Uncharacterized protein (A0A3Q2UIZ8), Gallus gallus

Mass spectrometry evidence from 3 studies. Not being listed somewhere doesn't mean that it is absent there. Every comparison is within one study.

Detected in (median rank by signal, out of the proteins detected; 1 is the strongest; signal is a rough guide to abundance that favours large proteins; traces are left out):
• chondrogenic micromass culture | no. 3000 of 5900 (1 study)
• midbrain | no. 3800 of 5800 (1 study)

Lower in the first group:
• chondrogenic micromass cultures from chicken embryonic limb bud chondroprogenitor cells | day 15 vs day 1 of chondrogenic culture | 3.1-fold (n=3)
• chondrogenic micromass cultures from chicken embryonic limb bud chondroprogenitor cells | day 6 vs day 1 of chondrogenic culture | 2.1-fold (n=3)

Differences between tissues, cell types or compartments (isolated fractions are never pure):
• Gallus gallus embryo cells | migrasomes (collagen) vs cell body | 1.5-fold lower (n=3)